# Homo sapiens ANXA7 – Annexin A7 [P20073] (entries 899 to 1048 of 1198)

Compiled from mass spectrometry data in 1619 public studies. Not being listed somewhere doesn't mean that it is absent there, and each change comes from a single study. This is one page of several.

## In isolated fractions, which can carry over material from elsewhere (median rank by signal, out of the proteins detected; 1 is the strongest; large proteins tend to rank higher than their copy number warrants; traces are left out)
- appendix, lysosome-enriched fraction — rank 110 of 2100 (1 study)
- white matter, extracellular vesicles — rank 160 of 3500 (1 study)
- rhabdomyosarcoma cells, membranes — rank 200 of 4500 (1 study)
- adipocytes, extracellular vesicles — rank 94 of 920 (1 study)
- MCF7 cells, cytosol — rank 92 of 810 (1 study)
- NCI-H358 cells in decellularized lung scaffold, extracellular matrix extract (Homo sapiens with Rattus norvegicus) — rank 180 of 3000 (1 study)
- 786-O cells, extracellular vesicles — rank 86 of 690 (1 study)
- breast adipose tissue, extracellular vesicles — rank 160 of 2300 (1 study)
- aortic valve, extracellular vesicles — rank 110 of 900 (1 study)
- ARPE-19 cells, extracellular vesicles — rank 150 of 1700 (1 study)
- prefrontal cortex, small extracellular vesicles — rank 87 of 510 (1 study)
- cerebral cortex, microvessels — rank 320 of 6100 (1 study)
- vascular smooth muscle cells, extracellular vesicles — rank 260 of 3900 (1 study)
- MCF-7 cells, extracellular vesicles — rank 160 of 1500 (2 studies, 110 to 220)
- SK-OV-3 cells, extracellular vesicles — rank 150 of 1200 (1 study)
- IMR-90 cells, soluble fraction — rank 380 of 7100 (1 study)
- metastatic melanoma tissue, extracellular vesicles — rank 350 of 6000 (1 study)
- carotid atherosclerotic plaque, extracellular vesicles — rank 140 of 980 (2 studies)
- engineered vascular tissue, soluble extract — rank 430 of 8100 (1 study)
- brain, extracellular vesicles — rank 240 of 2400 (2 studies, 210 to 270)
- lung, extracellular vesicles — rank 210 of 1800 (1 study)
- LAPC-4 cells, extracellular vesicles — rank 400 of 5600 (1 study)
- endothelial cells, extracellular vesicles — rank 180 of 1100 (1 study)
- engineered vascular tissue, ECM-enriched extract (guanidine) — rank 490 of 7800 (1 study)
- urine, extracellular vesicles — rank 220 of 1500 (7 studies, 94 to 640)
- COLO 205 cells, extracellular vesicles — rank 260 of 2100 (1 study)
- PLB-985 cells, extracellular vesicles — rank 220 of 1500 (1 study)
- PLB-985 cells, extracellular vesicles (Homo sapiens with Aspergillus fumigatus) — rank 230 of 1500 (1 study)
- AGS cells, extracellular vesicles — rank 220 of 1400 (1 study)
- amniotic fluid, extracellular vesicles — rank 340 of 3400 (3 studies, 260 to 650)
- HCT116 cells, extracellular vesicles — rank 250 of 1800 (1 study)
- bronchoalveolar lavage fluid, depleted of abundant proteins — rank 240 of 1700 (1 study)
- regulatory T cells, extracellular vesicles — rank 170 of 840 (1 study)
- AGS cells, extracellular vesicles (Homo sapiens with Helicobacter pylori) — rank 240 of 1600 (1 study)
- CD4+ T cells, extracellular vesicles — rank 190 of 1000 (1 study)
- MOLM-14 cells, extracellular vesicles — rank 330 of 2800 (1 study)
- fibroblasts, cytosol (Homo sapiens with Murine respirovirus) — rank 480 of 5900 (1 study)
- glioblastoma cells, mitochondria-associated membranes — rank 550 of 7500 (1 study)
- brain microvascular endothelial cells, extracellular vesicles (Homo sapiens with Escherichia coli) — rank 220 of 1200 (1 study)
- prefrontal cortex, large extracellular vesicles — rank 210 of 1100 (1 study)
- myoblasts, membranes — rank 360 of 3000 (1 study)
- neutrophils, cytosol — rank 260 of 1500 (1 study)
- lung, soluble fraction — rank 320 of 2300 (1 study)
- iPSC-derived astrocytes, extracellular vesicles (Homo sapiens with JC polyomavirus) — rank 420 of 3600 (1 study)
- fibroblasts, cytosol — rank 550 of 6100 (1 study)
- brain microvascular endothelial cells, extracellular vesicles — rank 280 of 1500 (1 study)
- Caco-2 cells, extracellular vesicles — rank 290 of 1700 (1 study)
- MCF10A cells, extracellular vesicles — rank 280 of 1500 (2 studies, 130 to 430)
- seminal plasma, extracellular vesicles — rank 340 of 2200 (1 study)
- PANC-1 cells, extracellular vesicles — rank 370 of 2500 (1 study)
- natural killer cells, extracellular vesicles — rank 200 of 700 (1 study)
- placenta, extracellular matrix — rank 250 of 1100 (1 study)
- skin, soluble ECM extract — rank 200 of 700 (1 study)
- HT-29 cells, extracellular vesicles — rank 360 of 2300 (1 study)
- HUVEC, extracellular vesicles (Homo sapiens with Zika virus) — rank 200 of 660 (1 study)
- skin, cellular extract — rank 300 of 1500 (1 study)
- angular gyrus, sarkosyl-insoluble fraction — rank 690 of 7500 (1 study)
- SW480 cells, extracellular vesicles — rank 360 of 2000 (1 study)
- MDA-MB-231 cells, nucleus — rank 550 of 4600 (1 study)
- HEK293 cells, soluble fraction — rank 530 of 4300 (1 study)
- K562 cells, NP-40-soluble fraction — rank 620 of 5400 (1 study)
- HCT116 cells, membranes — rank 520 of 3800 (1 study)
- HBEC34-KT cells, culture medium — rank 600 of 5000 (1 study)
- primary NK cells, extracellular vesicles — rank 350 of 1700 (1 study)
- iPSC-derived astrocytes, extracellular vesicles — rank 510 of 3600 (1 study)
- HEK293T cells, extracellular vesicles — rank 420 of 2300 (4 studies, 370 to 470)
- BEAS-2B cells, cytoplasm — rank 530 of 3800 (1 study)
- breast fibroblasts, extracellular vesicles — rank 370 of 1900 (1 study)
- MDA-MB-231 cells, extracellular vesicles — rank 380 of 1900 (5 studies, 170 to 490)
- MRC-5 cells, membranes — rank 460 of 2800 (1 study)
- HEK293F cells, cytoplasm — rank 660 of 5700 (1 study)
- ascites, extracellular vesicles — rank 330 of 1500 (1 study)
- HIPEC cells, extracellular vesicles (Homo sapiens with Human betaherpesvirus 5) — rank 410 of 2300 (1 study)
- Brodmann area 39 cortex, sarkosyl-insoluble fraction — rank 300 of 1200 (1 study)
- platelets, secretome — rank 380 of 1900 (1 study)
- Huh7 cells, polysomes — rank 300 of 1100 (1 study)
- MDA-MB-231 cells, cytosol — rank 590 of 4200 (1 study)
- umbilical vein endothelial cells, mitochondria (Homo sapiens with Acinetobacter baumannii) — rank 460 of 2600 (1 study)
- glioma cells, extracellular vesicles — rank 290 of 980 (1 study)
- SH-SY5Y cells, extracellular neuromelanin-like granules — rank 410 of 1900 (1 study)
- blood plasma, extracellular vesicles — rank 330 of 1200 (2 studies, 260 to 410)
- foreskin fibroblasts, cytoplasm — rank 740 of 5900 (1 study)
- MIA PaCa-2 cells, membranes — rank 460 of 2300 (1 study)
- HEK293 cells, mitochondria — rank 840 of 6900 (3 studies, 640 to 1800)
- aorta, anion exchange late peak — rank 420 of 1700 (1 study)
- brain white matter, myelin — rank 700 of 4600 (1 study)
- aorta, whole extract — rank 470 of 2000 (1 study)
- bronchial epithelial cells, mucus — rank 670 of 4000 (1 study)
- HIPEC cells, extracellular vesicles — rank 500 of 2200 (1 study)
- DOK cells, migrasomes — rank 510 of 2300 (1 study)
- liver, microsomes — rank 660 of 3800 (1 study)
- SiHa cells, cytoplasm — rank 510 of 2200 (1 study)
- kidney tubulointerstitium, extracellular matrix-enriched fraction — rank 440 of 1500 (1 study)
- cerebral cortex, synaptoneurosomes — rank 820 of 5400 (1 study)
- middle frontal gyrus, membranes — rank 460 of 1700 (1 study)
- apoptotic bodies, extracellular vesicles — rank 540 of 2200 (1 study)
- virions (Zaire ebolavirus with Homo sapiens) — rank 660 of 3300 (1 study)
- SK-N-AS cells, plasma membrane — rank 760 of 4400 (1 study)
- retinal pigment epithelium, mitochondria-enriched fraction — rank 760 of 4100 (1 study)
- LoVo cells, extracellular vesicles — rank 530 of 2000 (1 study)
- virions (Human betaherpesvirus 5 with Homo sapiens) — rank 570 of 2300 (2 studies, 400 to 740)
- Huh7 cells, cytoplasm — rank 910 of 5700 (1 study)
- Jurkat cells, extracellular vesicles — rank 770 of 4100 (2 studies, 500 to 1000)
- AC16 cells, extracellular vesicles — rank 550 of 2000 (1 study)
- neuroblastoma xenograft, plasma membrane — rank 810 of 4400 (1 study)
- HCT116 cells, cytoplasm — rank 660 of 2700 (1 study)
- PC-3 cells, membranes — rank 870 of 4600 (1 study)
- fibroblasts, organelles (Homo sapiens with Murine respirovirus) — rank 1100 of 6700 (1 study)
- glomerulus, cellular fraction — rank 630 of 2300 (1 study)
- fibroblasts, organelles — rank 1100 of 6700 (1 study)
- nasal epithelial cells, mucus — rank 860 of 4000 (1 study)
- colorectal cancer organoids, culture medium — rank 840 of 3700 (1 study)
- HEK293 cells, cytosol — rank 830 of 3500 (1 study)
- 16HBE14o- cells, microvesicles — rank 880 of 3800 (1 study)
- NCI-H358 tumoroids, extracellular matrix extract — rank 740 of 2500 (1 study)
- MDA-MB-231 cells, membranes — rank 970 of 4300 (1 study)
- retina, RIPA buffer extract — rank 1000 of 4600 (1 study)
- spinal cord, synaptoneurosomes — rank 1100 of 5500 (1 study)
- HCT116 cells, nucleus — rank 920 of 3500 (1 study)
- MM.1S cells, cell surface — rank 840 of 2900 (1 study)
- angular gyrus, Sarkosyl-soluble fraction — rank 1000 of 4000 (1 study)
- ASC52telo cells, extracellular vesicles — rank 960 of 3700 (1 study)
- A549 cells, late endosomes (Homo sapiens with Influenza A virus) — rank 1400 of 7200 (1 study)
- K562 cells, lysosomal insoluble fraction — rank 1000 of 3600 (1 study)
- SU-DHL-5 cells, chromatin — rank 990 of 3400 (1 study)
- liver, low-speed pellet — rank 1000 of 3600 (1 study)
- U2OS cells, mitochondria-enriched membranes — rank 1100 of 3900 (1 study)
- BLaER1 cells, chromatin — rank 1200 of 4800 (1 study)
- pancreatic cancer cell lines, cell surface — rank 1100 of 3600 (1 study)
- 16HBE14o- cells, microvesicles (Homo sapiens with Mycobacteroides abscessus) — rank 1200 of 4500 (1 study)
- HEK293F cells, nucleus — rank 1300 of 5100 (1 study)
- iPSC-derived cardiac fibroblast matrix, decellularized extracellular matrix — rank 1500 of 5700 (1 study)
- naive pluripotent stem cells, chromatin — rank 1600 of 5600 (1 study)
- A549 cells, early endosomes (Homo sapiens with Influenza A virus) — rank 2100 of 7400 (1 study)

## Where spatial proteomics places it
- cytosol — U2OS cells, Flp-In 293 cells, HEK293 cells, SGBS adipocytes, SGBS preadipocytes, THP-1 cells, iNeurons, iPSC-CMs, CFBE41o- cells, A549 cells

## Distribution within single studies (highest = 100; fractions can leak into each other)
- prostate cancer cell lines 100, kidney cancer cell lines 81, pleura cancer cell lines 80, breast cancer cell lines 68, down to bone cancer cell lines 42
- HBMEC/ciB cells plasma membrane 100, HBMEC/ciB cells crude membranes 63, hCMEC/D3 cells plasma membrane 61, hCMEC/D3 cells crude membranes 40
- HCC2157 cells 100, SUM185PE cells 66, MDA-MB-231 cells 57, MDA-MB-468 cells 56, down to HCC1937 cells 52
- foreskin fibroblasts 100, induced pluripotent stem cells 49, embryoid bodies 36
- Caki-2 cells 100, A-498 cells 70, ACHN cells 68, Caki-1 cells 55, down to ECRF24 cells 45
- EBV B lymphoblastoid cells cell surface 100, SUP-B15 cells cell surface 82, TOM-1 cells cell surface 59, BV-173 cells cell surface 57, down to REH cells cell surface 37
- epidermis 100, stratum corneum 61, dermis 19, subcutis 16
- HL-60 cells 100, ME-1 cells 90, Kasumi-1 cells 78, MM1 cells 76, down to OCI-AML2 cells 17
- ZR-75 cells extracellular vesicles 100, MCF7 cells extracellular vesicles 67, MDA-MB-231 cells extracellular vesicles 64, MDA-MB-453 cells extracellular vesicles 28
- TT cells 100, COR-L24 cells 49, KYSE-270 cells 33, SU.86.86 cells 20
- Hs 766T cells 100, PL45 cells 94, AsPC-1 cells 90, MIA PaCa-2 cells 45
- foreskin fibroblasts 100, embryonic stem cells 38, 2102Ep cells 36
- RPE1 cells 100, U2OS cells 79, HCT116 cells 61, HEK293T cells 45
- HuH-1 cells 100, HLE cells 95, SNU-387 cells 93, HuH-6 cells 89, down to Hep3B cells 46
- MCF7 cells 100, NCI-H1975 cells 99, NCI-H2030 cells 97, K562 cells 95, down to SK-MEL-147 cells 41